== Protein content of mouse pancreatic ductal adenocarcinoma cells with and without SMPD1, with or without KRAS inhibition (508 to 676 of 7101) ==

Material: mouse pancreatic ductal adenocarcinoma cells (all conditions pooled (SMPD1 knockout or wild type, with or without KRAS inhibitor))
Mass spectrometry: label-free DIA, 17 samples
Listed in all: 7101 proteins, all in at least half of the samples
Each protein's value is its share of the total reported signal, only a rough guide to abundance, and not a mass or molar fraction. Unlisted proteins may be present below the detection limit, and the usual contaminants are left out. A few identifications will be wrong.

Tyrosine-protein kinase Lyn (Lyn)  0.027%
Caveolae-associated protein 1 (Cavin1)  0.027%
NADP-dependent malic enzyme (Me1)  0.027%
Peptidyl-prolyl cis-trans isomerase FKBP2 (Fkbp2)  0.027%
RNA-binding protein EWS (Ewsr1)  0.027%
Serine/threonine-protein phosphatase 2A 65 kDa regulatory subunit A alpha isoform (Ppp2r1a)  0.027%
Aldo-keto reductase family 1 member B1 (Akr1b1)  0.027%
Nuclear ubiquitous casein and cyclin-dependent kinase substrate 1 (Nucks1)  0.027%
Protein canopy homolog 2 (Cnpy2)  0.027%
Protein DEK (Dek)  0.027%
Monocarboxylate transporter 1 (Slc16a1)  0.027%
Microtubule-associated protein 4 (Map4)  0.027%
Isoform of O70493, Sorting nexin 12 (Snx12)  0.027%
Aspartate--tRNA ligase, cytoplasmic (Dars1)  0.027%
Dolichyl-diphosphooligosaccharide--protein glycosyltransferase 48 kDa subunit (Ddost)  0.027%
Malate dehydrogenase, cytoplasmic (Mdh1)  0.027%
Platelet-activating factor acetylhydrolase IB subunit alpha1 (Pafah1b3)  0.027%
Glutathione reductase, mitochondrial (Gsr)  0.026%
V-type proton ATPase subunit E 1 (Atp6v1e1)  0.026%
Nuclear migration protein nudC (Nudc)  0.026%
Calpain small subunit 1 (Capns1)  0.026%
Succinate dehydrogenase [ubiquinone] iron-sulfur subunit, mitochondrial (Sdhb)  0.026%
Ras GTPase-activating-like protein IQGAP1 (Iqgap1)  0.026%
Amino acid transporter heavy chain SLC3A2 (Slc3a2)  0.026%
26S proteasome regulatory subunit 4 (Psmc1)  0.026%
Isoform of O55128, Histone deacetylase complex subunit SAP18 (Sap18b)  0.026%
Translation machinery-associated protein 7 (Tma7)  0.026%
Phosphatidylinositol 4-kinase type 2-beta (Pi4k2b)  0.026%
Rho-related GTP-binding protein RhoB (Rhob)  0.026%
Mitochondrial adenyl nucleotide antiporter SLC25A24 (Slc25a24)  0.026%
Ubiquitin thioesterase OTUB1 (Otub1)  0.026%
Sorbin and SH3 domain-containing protein 2 (Sorbs2)  0.026%
Isoform of Q62393, Tumor protein D52 (Tpd52)  0.026%
Ras-related protein Rab-1A (Rab1a)  0.026%
Actin-related protein 2 (Actr2)  0.026%
PC4 and SFRS1-interacting protein (Psip1)  0.026%
Deoxyuridine 5'-triphosphate nucleotidohydrolase (Dut)  0.026%
Elongation factor Tu, mitochondrial (Tufm)  0.026%
Hexokinase-1 (Hk1)  0.026%
Thioredoxin-like protein 1 (Txnl1)  0.026%
Isoform of O70133, RNA helicase (Dhx9)  0.025%
Prefoldin subunit 6 (Pfdn6)  0.025%
Proteasome subunit beta type-6 (Psmb6)  0.025%
Dynein light chain 2, cytoplasmic (Dynll2)  0.025%
Tripeptidyl-peptidase 2 (Tpp2)  0.025%
ELAV-like protein 1 (Elavl1)  0.025%
E3 ubiquitin-protein ligase Hakai (Cbll1)  0.025%
Nuclear transport factor 2 (Nutf2)  0.025%
Tetraspanin-3 (Tspan3)  0.025%
Clathrin light chain B (Cltb)  0.025%
Splicing factor 3B subunit 2 (Sf3b2)  0.025%
Calcium-regulated heat stable protein 1 (Carhsp1)  0.025%
5'(3')-deoxyribonucleotidase, cytosolic type (Nt5c)  0.024%
BUB3-interacting and GLEBS motif-containing protein ZNF207 (Znf207)  0.024%
Proteasome subunit beta type-1 (Psmb1)  0.024%
U1 small nuclear ribonucleoprotein 70 kDa (Snrnp70)  0.024%
Eukaryotic translation initiation factor 3 subunit B (Eif3b)  0.024%
F-actin-capping protein subunit beta (Capzb)  0.024%
Core histone macro-H2A.1 (Macroh2a1)  0.024%
MICOS complex subunit Mic19 (Chchd3)  0.024%
Actin-related protein 2/3 complex subunit 1B (Arpc1b)  0.024%
Glycine--tRNA ligase (Gars1)  0.024%
Synaptic vesicle membrane protein VAT-1 homolog (Vat1)  0.024%
Transformer-2 protein homolog beta (Tra2b)  0.024%
Probable glutathione peroxidase 8 (Gpx8)  0.024%, found in 14 of 17
Valine--tRNA ligase (Vars1)  0.024%
Guanine nucleotide-binding protein G(I)/G(S)/G(T) subunit beta-2 (Gnb2)  0.024%
3-ketoacyl-CoA thiolase, mitochondrial (Acaa2)  0.024%
Isocitrate dehydrogenase [NAD] subunit alpha, mitochondrial (Idh3a)  0.024%
Cytochrome c oxidase subunit NDUFA4 (Ndufa4)  0.024%
Pleckstrin homology-like domain family B member 2 (Phldb2)  0.024%
Bifunctional purine biosynthesis protein ATIC (Atic)  0.024%
Cytochrome b-c1 complex subunit 1, mitochondrial (Uqcrc1)  0.024%
S-adenosylmethionine synthase isoform type-2 (Mat2a)  0.024%
Apoptosis-inducing factor 1, mitochondrial (Aifm1)  0.024%
Caveolin-2 (Cav2)  0.024%
Spectrin alpha chain, non-erythrocytic 1 (Sptan1)  0.024%
UDP-N-acetylhexosamine pyrophosphorylase-like protein 1 (Uap1l1)  0.024%
Isoform of Q9CYR0, Single-stranded DNA-binding protein (Ssbp1)  0.023%
Sarcoplasmic/endoplasmic reticulum calcium ATPase 2 (Atp2a2)  0.023%
Cytochrome c oxidase subunit 4 isoform 1, mitochondrial (Cox4i1)  0.023%
Endoplasmic reticulum-Golgi intermediate compartment protein 3 (Ergic3)  0.023%
GTP:AMP phosphotransferase AK3, mitochondrial (Ak3)  0.023%
Prefoldin subunit 2 (Pfdn2)  0.023%
Cathepsin B (Ctsb)  0.023%
Isoform of Q91WJ8, Far upstream element (FUSE) binding protein 1 (Fubp1)  0.023%
Thioredoxin-dependent peroxide reductase, mitochondrial (Prdx3)  0.023%
Lactoylglutathione lyase (Glo1)  0.023%
Isoform of Q64105, Sepiapterin reductase (Spr)  0.023%
Vacuolar ATPase assembly protein VMA22 (Vma22)  0.023%
Dihydropyrimidinase-related protein 2 (Dpysl2)  0.023%
Actin-related protein 2/3 complex subunit 2 (Arpc2)  0.023%
Integrin alpha-3 (Itga3)  0.023%
Eukaryotic translation initiation factor 2 subunit 1 (Eif2s1)  0.023%
Serine/arginine-rich splicing factor 10 (Srsf10)  0.023%
Staphylococcal nuclease domain-containing protein 1 (Snd1)  0.023%
Activated RNA polymerase II transcriptional coactivator p15 (Sub1)  0.023%
UV excision repair protein RAD23 homolog B (Rad23b)  0.023%
Eukaryotic translation initiation factor 3 subunit D (Eif3d)  0.023%
Hydroxyacyl-coenzyme A dehydrogenase, mitochondrial (Hadh)  0.023%
Transferrin receptor protein 1 (Tfrc)  0.022%
U6 snRNA-associated Sm-like protein LSm7 (Lsm7)  0.022%
NADH dehydrogenase [ubiquinone] iron-sulfur protein 4, mitochondrial (Ndufs4)  0.022%
ATP synthase F(1) complex subunit gamma, mitochondrial (Atp5f1c)  0.022%
U6 snRNA-associated Sm-like protein LSm4 (Lsm4)  0.022%
Proteasome subunit beta type-7 (Psmb7)  0.022%
Small nuclear ribonucleoprotein Sm D3 (Snrpd3)  0.022%
Eukaryotic translation initiation factor 3 subunit F (Eif3f)  0.022%
Isoform of O55023, Inositol-1-monophosphatase (Impa1)  0.022%
Vesicular integral-membrane protein VIP36 (Lman2)  0.022%
Vacuolar protein sorting-associated protein 29 (Vps29)  0.022%
Long-chain-fatty-acid--CoA ligase 4 (Acsl4)  0.022%
Eukaryotic translation initiation factor 4E (Eif4e)  0.022%
Coronin-1B (Coro1b)  0.022%
ATP synthase F(0) complex subunit f, mitochondrial (Atp5mf)  0.022%
Glutaredoxin-related protein 5, mitochondrial (Glrx5)  0.022%
Ras-related protein R-Ras (Rras)  0.022%
SH3 domain-binding glutamic acid-rich-like protein 3 (Sh3bgrl3)  0.022%
Cathepsin Z (Ctsz)  0.022%
Replication factor C subunit 2 (Rfc2)  0.022%
Very-long-chain 3-oxoacyl-CoA reductase (Hsd17b12)  0.022%
Hypoxia up-regulated protein 1 (Hyou1)  0.022%
ATP-citrate synthase (Acly)  0.022%
BOS complex subunit NOMO1 (Nomo1)  0.021%
Proteasome subunit beta type-5 (Psmb5)  0.021%
Caveolae-associated protein 2 (Cavin2)  0.021%
Catalase (Cat)  0.021%
Isoform of Q6PDQ2, DNA helicase (Chd4)  0.021%
E3 ubiquitin-protein ligase NEDD4-like (Nedd4l)  0.021%
ADP-ribosylation factor-like protein 8B (Arl8b)  0.021%
Pantetheinase (Vnn1)  0.021%
Puromycin-sensitive aminopeptidase (Npepps)  0.021%
Protein Niban 1 (Niban1)  0.021%
Transcription elongation factor A protein 1 (Tcea1)  0.021%
ADP-ribosylation factor 4 (Arf4)  0.021%
Actin-related protein 2/3 complex subunit 3 (Arpc3)  0.021%
Adenylyl cyclase-associated protein 1 (Cap1)  0.021%
Uracil phosphoribosyltransferase homolog (Uprt)  0.021%
Mitotic interactor and substrate of PLK1 (Misp)  0.021%
Calpastatin (Cast)  0.021%
KH domain-containing, RNA-binding, signal transduction-associated protein 1 (Khdrbs1)  0.021%
Isoform of A2A863, Integrin beta (Itgb4)  0.021%
Leukocyte elastase inhibitor (Serpinb9)  0.021%
Type 1 phosphatidylinositol 4,5-bisphosphate 4-phosphatase (Pip4p1)  0.021%
ATP-dependent RNA helicase DDX3X (Ddx3x)  0.021%
Mitochondrial import inner membrane translocase subunit Tim8 B (Timm8b)  0.021%
Cytochrome c1, heme protein, mitochondrial (Cyc1)  0.021%
Peptidyl-prolyl cis-trans isomerase NIMA-interacting 4 (Pin4)  0.021%
S-methyl-5'-thioadenosine phosphorylase (Mtap)  0.021%
Leucine-rich repeat flightless-interacting protein 1 (Lrrfip1)  0.021%
Isoform of P36536, SAR1 gene homolog A (S. cerevisiae) (Sar1a)  0.021%
Vinculin (Vcl)  0.021%
Charged multivesicular body protein 1B1 (Chmp1b1)  0.021%
RNA-binding protein 8A (Rbm8a)  0.021%
Interferon-inducible double-stranded RNA-dependent protein kinase activator A (Prkra)  0.021%
Glutamine amidotransferase-like class 1 domain-containing protein 3, mitochondrial (Gatd3)  0.02%
Transcription factor BTF3 homolog 4 (Btf3l4)  0.02%
Small nuclear ribonucleoprotein Sm D1 (Snrpd1)  0.02%
GrpE protein homolog 1, mitochondrial (Grpel1)  0.02%
U6 snRNA-associated Sm-like protein LSm3 (Lsm3)  0.02%
Splicing factor U2AF 65 kDa subunit (U2af2)  0.02%
Proteasome subunit beta type-2 (Psmb2)  0.02%
Vacuolar protein sorting-associated protein 35 (Vps35)  0.02%
Prolyl 4-hydroxylase subunit alpha-1 (P4ha1)  0.02%
RuvB-like 1 (Ruvbl1)  0.02%
Large ribosomal subunit protein mL41 (Mrpl41)  0.02%
Small nuclear ribonucleoprotein F (Snrpf)  0.02%
BRI3-binding protein (Bri3bp)  0.02%
Isoform of P47753, F-actin-capping protein subunit alpha (Capza1)  0.02%